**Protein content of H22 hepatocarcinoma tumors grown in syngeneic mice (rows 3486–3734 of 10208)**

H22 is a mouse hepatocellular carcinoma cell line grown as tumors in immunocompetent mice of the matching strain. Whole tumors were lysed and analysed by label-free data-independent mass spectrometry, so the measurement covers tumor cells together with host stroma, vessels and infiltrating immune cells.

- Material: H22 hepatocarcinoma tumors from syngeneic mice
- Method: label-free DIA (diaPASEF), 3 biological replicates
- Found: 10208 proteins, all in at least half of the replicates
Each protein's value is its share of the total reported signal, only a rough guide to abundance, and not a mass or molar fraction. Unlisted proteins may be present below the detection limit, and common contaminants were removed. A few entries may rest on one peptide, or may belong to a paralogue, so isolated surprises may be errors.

Sft2d2 (Vesicle transport protein SFT2B): 28 ppm; Ccnk (Cyclin-K): 28 ppm; Pwwp2b (PWWP domain-containing protein 2B): 28 ppm; Mrrf (Ribosome-recycling factor, mitochondrial): 28 ppm; Pofut1 (GDP-fucose protein O-fucosyltransferase 1): 28 ppm; Capn5 (Calpain-5): 28 ppm; Memo1 (Protein MEMO1): 28 ppm; Smad1 (Mothers against decapentaplegic homolog 1): 28 ppm; Wdr11 (WD repeat-containing protein 11): 28 ppm; Mms19 (MMS19 nucleotide excision repair protein homolog): 28 ppm; Itgb5 (Integrin beta-5): 28 ppm; Kti12 (Protein KTI12 homolog): 28 ppm; Gca (Grancalcin): 28 ppm; Uck2 (Uridine-cytidine kinase 2): 27 ppm; Cdc7 (Cell division cycle 7-related protein kinase): 27 ppm.
Bag5 (BAG family molecular chaperone regulator 5): 27 ppm; Eif4e2 (Eukaryotic translation initiation factor 4E type 2): 27 ppm; Rabgap1l (Rab GTPase-activating protein 1-like): 27 ppm; Rbsn (Rabenosyn-5): 27 ppm; Paox (Peroxisomal N(1)-acetyl-spermine/spermidine oxidase): 27 ppm; Mapkapk2 (MAP kinase-activated protein kinase 2): 27 ppm; Stk38l (Serine/threonine-protein kinase 38-like): 27 ppm; Pla2g7 (Platelet-activating factor acetylhydrolase): 27 ppm; Pf4 (Platelet factor 4): 27 ppm; Comt (Catechol O-methyltransferase): 27 ppm; Baz1a (Bromodomain adjacent to zinc finger domain protein 1A): 27 ppm; Surf2 (Surfeit locus protein 2): 27 ppm; Acot2 (Acyl-coenzyme A thioesterase 2, mitochondrial): 27 ppm; Dock10 (Dedicator of cytokinesis protein 10): 27 ppm; Fmod (Fibromodulin): 27 ppm.
Agfg1 (Arf-GAP domain and FG repeat-containing protein 1): 27 ppm; Ina (Alpha-internexin): 27 ppm; Plekha2 (Pleckstrin homology domain-containing family A member 2): 27 ppm; Stx5 (Syntaxin-5): 27 ppm; Chaf1a (Chromatin assembly factor 1 subunit A): 27 ppm; Ccdc171 (Coiled-coil domain-containing protein 171): 27 ppm; Vps35l (VPS35 endosomal protein-sorting factor-like): 27 ppm; Ppa2 (Inorganic pyrophosphatase 2, mitochondrial): 27 ppm; Olfml3 (Olfactomedin-like protein 3): 27 ppm; Mrps17 (Small ribosomal subunit protein uS17m): 27 ppm; Pi4k2a (Phosphatidylinositol 4-kinase type 2-alpha): 27 ppm; Nol8 (Nucleolar protein 8): 27 ppm; Malsu1 (Mitochondrial assembly of ribosomal large subunit protein 1): 27 ppm; Nelfa (Negative elongation factor A): 27 ppm; Wwp1 (NEDD4-like E3 ubiquitin-protein ligase WWP1): 27 ppm.
Itgax (Integrin alpha-X): 27 ppm; Utp3 (Something about silencing protein 10): 27 ppm; Trmt6 (tRNA (adenine(58)-N(1))-methyltransferase non-catalytic subunit TRM6): 27 ppm; Trim56 (E3 ubiquitin-protein ligase TRIM56): 27 ppm; Stx4 (Syntaxin-4): 27 ppm; Nsa2 (Ribosome biogenesis protein NSA2 homolog): 27 ppm; Qtrt2 (Queuine tRNA-ribosyltransferase accessory subunit 2): 27 ppm; Pbrm1 (Protein polybromo-1): 27 ppm; Fndc3a (Fibronectin type-III domain-containing protein 3A): 27 ppm; Lrrc57 (Leucine-rich repeat-containing protein 57): 27 ppm; Parp14 (Protein mono-ADP-ribosyltransferase PARP14): 27 ppm; Tpbg (Trophoblast glycoprotein): 27 ppm; Tmem119 (Transmembrane protein 119): 27 ppm; Slc43a2 (Large neutral amino acids transporter small subunit 4): 27 ppm; Son (Protein SON): 27 ppm.
Tmem263 (Transmembrane protein 263): 27 ppm; Ampd3 (AMP deaminase 3): 27 ppm; Hars2 (Histidine--tRNA ligase, mitochondrial): 27 ppm; Xrcc6 (X-ray repair cross-complementing protein 6): 27 ppm; Wdr55 (WD repeat-containing protein 55): 27 ppm; Ifit1 (Antiviral innate immune response effector IFIT1): 27 ppm; Cnot9 (CCR4-NOT transcription complex subunit 9): 27 ppm; Sfxn2 (Sideroflexin-2): 27 ppm; Srrm2 (Serine/arginine repetitive matrix protein 2): 27 ppm; Nudt16l1 (Tudor-interacting repair regulator protein): 27 ppm; Fah (Fumarylacetoacetase): 27 ppm; Mak16 (Protein MAK16 homolog): 27 ppm; Eef1akmt1 (EEF1A lysine methyltransferase 1): 27 ppm; Ppp1r13l (RelA-associated inhibitor): 27 ppm; Cnot3 (CCR4-NOT transcription complex subunit 3): 27 ppm.
Mrps16 (Small ribosomal subunit protein bS16m): 27 ppm; Epb41l3 (Band 4.1-like protein 3): 27 ppm; Utp25 (U3 small nucleolar RNA-associated protein 25 homolog): 27 ppm; Vps4a (Vacuolar protein sorting-associated protein 4A): 27 ppm; Cdk2ap1/Cdk2ap2 (Cyclin-dependent kinase 2-associated protein 1): 27 ppm; Eefsec (Selenocysteine-specific elongation factor): 27 ppm; Igfals (Insulin-like growth factor-binding protein complex acid labile subunit): 27 ppm; Shc1 (SHC-transforming protein 1): 27 ppm; Tor1a (Torsin-1A): 27 ppm; Dmd (Dystrophin): 27 ppm; Polr1f (DNA-directed RNA polymerase I subunit RPA43): 27 ppm; Fpgs (Folylpolyglutamate synthase, mitochondrial): 27 ppm; Flvcr1 (Choline/ethanolamine transporter FLVCR1): 27 ppm; Rtn2 (Reticulon-2): 27 ppm; Atpaf2 (ATP synthase mitochondrial F1 complex assembly factor 2): 27 ppm.
Tomm5 (Mitochondrial import receptor subunit TOM5 homolog): 27 ppm; Hgsnat (Heparan-alpha-glucosaminide N-acetyltransferase): 27 ppm; Serpina1d (Alpha-1-antitrypsin 1-4): 27 ppm; Poglut1 (Protein O-glucosyltransferase 1): 27 ppm; Snx4 (Sorting nexin-4): 27 ppm; Col5a2 (Collagen alpha-2(V) chain): 27 ppm; Ddrgk1 (DDRGK domain-containing protein 1): 27 ppm; Stam2 (Signal transducing adapter molecule 2): 26 ppm; Os9 (Protein OS-9): 26 ppm; Ptgr2 (Prostaglandin reductase 2): 26 ppm; Hrob (Homologous recombination OB-fold protein): 26 ppm; Lrrc8c (Volume-regulated anion channel subunit LRRC8C): 26 ppm; Camk2g (Calcium/calmodulin-dependent protein kinase type II subunit gamma): 26 ppm; Ccdc12 (Coiled-coil domain-containing protein 12): 26 ppm; Slc7a1 (High affinity cationic amino acid transporter 1): 26 ppm.
Selenom (Selenoprotein M): 26 ppm; Ear2 (Eosinophil cationic protein 2): 26 ppm; Gsta3 (Glutathione S-transferase A3): 26 ppm; Ppig (Peptidyl-prolyl cis-trans isomerase G): 26 ppm; Tcn2 (Transcobalamin-2): 26 ppm; Klc1 (Kinesin light chain 1): 26 ppm; Scarb2 (Lysosome membrane protein 2): 26 ppm; Gabarapl2 (Gamma-aminobutyric acid receptor-associated protein-like 2): 26 ppm; Ric8a (Chaperone Ric-8A): 26 ppm; Tmc4 (Voltage-gated chloride channel TMC4): 26 ppm; Ppp2r5a (Serine/threonine-protein phosphatase 2A 56 kDa regulatory subunit alpha isoform): 26 ppm; Snapin (SNARE-associated protein Snapin): 26 ppm; Tk1 (Thymidine kinase, cytosolic): 26 ppm; Ddx51 (ATP-dependent RNA helicase DDX51): 26 ppm; Nelfcd (Negative elongation factor D): 26 ppm.
Ddx10 (Probable ATP-dependent RNA helicase DDX10): 26 ppm; Gopc (Golgi-associated PDZ and coiled-coil motif-containing protein): 26 ppm; Hyi (Putative hydroxypyruvate isomerase): 26 ppm; Txnl4a (Thioredoxin-like protein 4A): 26 ppm; Mta1 (Metastasis-associated protein MTA1): 26 ppm; Prim2 (DNA primase large subunit): 26 ppm; Prkca (Protein kinase C alpha type): 26 ppm; Gnb4 (Guanine nucleotide-binding protein subunit beta-4): 26 ppm; Adamts16 (A disintegrin and metalloproteinase with thrombospondin motifs 16): 26 ppm; Pgm3 (Phosphoacetylglucosamine mutase): 26 ppm; Snx17 (Sorting nexin-17): 26 ppm; Hdhd2 (Haloacid dehalogenase-like hydrolase domain-containing protein 2): 26 ppm; Mark3 (MAP/microtubule affinity-regulating kinase 3): 26 ppm; Nosip (Nitric oxide synthase-interacting protein): 26 ppm; Alkbh5 (RNA demethylase ALKBH5): 26 ppm.
C1d (Nuclear nucleic acid-binding protein C1D): 26 ppm; H2-DMa (Class II histocompatibility antigen, M alpha chain): 26 ppm; Mrps21 (Small ribosomal subunit protein bS21m): 26 ppm; Timp2 (Metalloproteinase inhibitor 2): 26 ppm; Golim4 (Golgi integral membrane protein 4): 26 ppm; Ctse (Cathepsin E): 26 ppm; Git2 (ARF GTPase-activating protein GIT2): 26 ppm; Ccnh (Cyclin-H): 26 ppm; Dohh (Deoxyhypusine hydroxylase): 26 ppm; Stard3nl (STARD3 N-terminal-like protein): 26 ppm; Adam17 (Disintegrin and metalloproteinase domain-containing protein 17): 26 ppm; Lin7c (Protein lin-7 homolog C): 26 ppm; Mt1 (Metallothionein-1): 26 ppm; Coa7 (Cytochrome c oxidase assembly factor 7): 26 ppm; Ipo8 (Importin-8): 26 ppm.
Ciao1 (Probable cytosolic iron-sulfur protein assembly protein CIAO1): 26 ppm; Kif4 (Chromosome-associated kinesin KIF4): 26 ppm; Acyp1 (Acylphosphatase-1): 26 ppm; Kdelr2 (ER lumen protein-retaining receptor 2): 26 ppm; Rap2c (Ras-related protein Rap-2c): 26 ppm; Strn4 (Striatin-4): 26 ppm; Syne3 (Nesprin-3): 26 ppm; Tubb2b (Tubulin beta-2B chain): 26 ppm; Cul4a (Cullin-4A): 26 ppm; Acap2 (Arf-GAP with coiled-coil, ANK repeat and PH domain-containing protein 2): 26 ppm; Slc28a2 (Sodium/nucleoside cotransporter 2): 26 ppm; Stxbp2 (Syntaxin-binding protein 2): 26 ppm; Fam91a1 (Protein FAM91A1): 26 ppm; H2-T23 (H-2 class I histocompatibility antigen, D-37 alpha chain): 26 ppm; Pde3a (cGMP-inhibited 3',5'-cyclic phosphodiesterase 3A): 26 ppm.
Ctsh (Pro-cathepsin H): 26 ppm; Dhrs7 (Dehydrogenase/reductase SDR family member 7): 26 ppm; Agpat1 (1-acyl-sn-glycerol-3-phosphate acyltransferase alpha): 26 ppm; Sord (Sorbitol dehydrogenase): 26 ppm; Ring1 (E3 ubiquitin-protein ligase RING1): 25 ppm; Osbpl3 (Oxysterol-binding protein-related protein 3): 25 ppm; Senp3 (Sentrin-specific protease 3): 25 ppm; Hsdl2 (Hydroxysteroid dehydrogenase-like protein 2): 25 ppm; Stab1 (Stabilin-1): 25 ppm; Mrpl40 (Large ribosomal subunit protein mL40): 25 ppm; Nherf2 (Na(+)/H(+) exchange regulatory cofactor NHE-RF2): 25 ppm; Prkra (Interferon-inducible double-stranded RNA-dependent protein kinase activator A): 25 ppm; Cnp (2',3'-cyclic-nucleotide 3'-phosphodiesterase): 25 ppm; H1-2 (Histone H1.2): 25 ppm; Commd4 (COMM domain-containing protein 4): 25 ppm.
Rcn2 (Reticulocalbin-2): 25 ppm; Lmcd1 (LIM and cysteine-rich domains protein 1): 25 ppm; Crebbp (Histone lysine acetyltransferase CREBBP): 25 ppm; Ints9 (Integrator complex subunit 9): 25 ppm; Plk1 (Serine/threonine-protein kinase PLK1): 25 ppm; Fgr (Tyrosine-protein kinase Fgr): 25 ppm; Oas3 (2'-5'-oligoadenylate synthase 3): 25 ppm; Kif1c (Kinesin-like protein KIF1C): 25 ppm; Exoc2 (Exocyst complex component 2): 25 ppm; Abhd16a (Phosphatidylserine lipase ABHD16A): 25 ppm; Larp4b (La-related protein 4B): 25 ppm; Rabgap1 (Rab GTPase-activating protein 1): 25 ppm; Tax1bp3 (Tax1-binding protein 3): 25 ppm; Tmem65 (Transmembrane protein 65): 25 ppm; Rnf40 (E3 ubiquitin-protein ligase BRE1B): 25 ppm.
Rbm5 (RNA-binding protein 5): 25 ppm; Ift25 (Intraflagellar transport protein 25 homolog): 25 ppm; Clasp2 (CLIP-associating protein 2): 25 ppm; Grcc10 (Protein C10): 25 ppm; Btrc (F-box/WD repeat-containing protein 1A): 25 ppm; Msmo1 (Methylsterol monooxygenase 1): 25 ppm; Kcnab2 (Voltage-gated potassium channel subunit beta-2): 25 ppm; Ctdp1 (RNA polymerase II subunit A C-terminal domain phosphatase): 25 ppm; Apoc4 (Apolipoprotein C-IV): 25 ppm; Mphosph10 (U3 small nucleolar ribonucleoprotein protein MPP10): 25 ppm; Dag1 (Dystroglycan 1): 25 ppm; Pycard (Apoptosis-associated speck-like protein containing a CARD): 25 ppm; Mlf2 (Myeloid leukemia factor 2): 25 ppm; Ube4a (Ubiquitin conjugation factor E4 A): 25 ppm; Rabep2 (Rab GTPase-binding effector protein 2): 25 ppm.
Gnl3l (Guanine nucleotide-binding protein-like 3-like protein): 25 ppm; Pgs1 (CDP-diacylglycerol--glycerol-3-phosphate 3-phosphatidyltransferase, mitochondrial): 25 ppm; Pml (Protein PML): 25 ppm; Tsc22d4 (TSC22 domain family protein 4): 25 ppm; Phf10 (PHD finger protein 10): 25 ppm; Eif3j1 (Eukaryotic translation initiation factor 3 subunit J-A): 25 ppm; Tmem126a (Transmembrane protein 126A): 25 ppm; Babam2 (BRISC and BRCA1-A complex member 2): 25 ppm; Pi4k2b (Phosphatidylinositol 4-kinase type 2-beta): 25 ppm; Lsm14a (Protein LSM14 homolog A): 25 ppm; Gpaa1 (GPI-anchor transamidase component GPAA1): 25 ppm; Mrps2 (Small ribosomal subunit protein uS2m): 25 ppm; Usp15 (Ubiquitin carboxyl-terminal hydrolase 15): 25 ppm; Thyn1 (Thymocyte nuclear protein 1): 25 ppm; Phc2 (Polyhomeotic-like protein 2): 25 ppm.
Mical1 ([F-actin]-monooxygenase MICAL1): 25 ppm; Lias (Lipoyl synthase, mitochondrial): 25 ppm; Tbce (Tubulin-specific chaperone E): 25 ppm; Marchf11 (E3 ubiquitin-protein ligase MARCHF11): 25 ppm; Zng1 (Zinc-regulated GTPase metalloprotein activator 1): 25 ppm; Ctu2 (Cytoplasmic tRNA 2-thiolation protein 2): 25 ppm; Pik3r1 (Phosphatidylinositol 3-kinase regulatory subunit alpha): 25 ppm; Pcbd2 (Pterin-4-alpha-carbinolamine dehydratase 2): 25 ppm; Heatr6 (HEAT repeat-containing protein 6): 25 ppm; Pus7 (Pseudouridylate synthase 7 homolog): 25 ppm; Tekt4 (Tektin-4): 25 ppm; Taok3 (Serine/threonine-protein kinase TAO3): 25 ppm; Fahd1 (Oxaloacetate tautomerase FAHD1, mitochondrial): 25 ppm; Stx17 (Syntaxin-17): 25 ppm; Baz2a (Bromodomain adjacent to zinc finger domain protein 2A): 25 ppm.
Golga5 (Golgin subfamily A member 5): 25 ppm; Ttk (Dual specificity protein kinase TTK): 25 ppm; Rbm38 (RNA-binding protein 38): 25 ppm; Sqle (Squalene monooxygenase): 25 ppm; Apoc2 (Apolipoprotein C-II): 25 ppm; Mt2 (Metallothionein-2): 25 ppm; Rimoc1 (RAB7A-interacting MON1-CCZ1 complex subunit 1): 25 ppm; Ptp4a2 (Protein tyrosine phosphatase type IVA 2): 24 ppm; Chchd4 (Mitochondrial intermembrane space import and assembly protein 40): 24 ppm.